## Collagen type XIV alpha 1 chain (COL14A1), Canis lupus [E2RT85]

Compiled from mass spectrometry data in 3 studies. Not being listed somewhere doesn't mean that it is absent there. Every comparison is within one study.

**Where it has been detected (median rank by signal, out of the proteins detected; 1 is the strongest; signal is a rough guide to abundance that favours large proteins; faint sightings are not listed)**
- mammary tumor: no. 11 of 2000 (1 study)
- mammary gland stroma: no. 94 of 160 (1 study)
- cerebrospinal fluid: no. 570 of 1000 (1 study)